Tb927.10.10280 (Microtubule-associated repetitive protein 2) in Trypanosoma brucei

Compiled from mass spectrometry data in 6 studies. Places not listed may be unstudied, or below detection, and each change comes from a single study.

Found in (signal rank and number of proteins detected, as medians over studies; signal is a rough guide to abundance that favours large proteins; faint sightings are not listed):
• cultured cells [rank 320 of 3700 (4 studies, 15 to 690)]
• bloodstream form [rank 2500 of 3900 (1 study)]

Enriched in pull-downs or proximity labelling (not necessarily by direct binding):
• CMGC kinase-TurboID vs parental cells without TurboID — streptavidin pull-downs from procyclic Trypanosoma brucei cells — quantified only in CMGC kinase bait (n=3)